## LOC100807464 – AAA+ ATPase domain-containing protein in Glycine max

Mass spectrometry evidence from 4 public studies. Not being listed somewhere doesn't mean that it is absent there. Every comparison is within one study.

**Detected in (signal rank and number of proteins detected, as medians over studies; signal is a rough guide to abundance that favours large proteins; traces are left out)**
  alternative protein food	#540 of 4300 (1 study)
  seed	#610 of 3500 (1 study)
  tofu	#380 of 1300 (1 study)
  miso (microbial community with Glycine max)	#420 of 1200 (1 study)

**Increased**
  radicles of germinating soybean seeds; 50 mM CaCl2 vs water: 3.4-fold (n=3)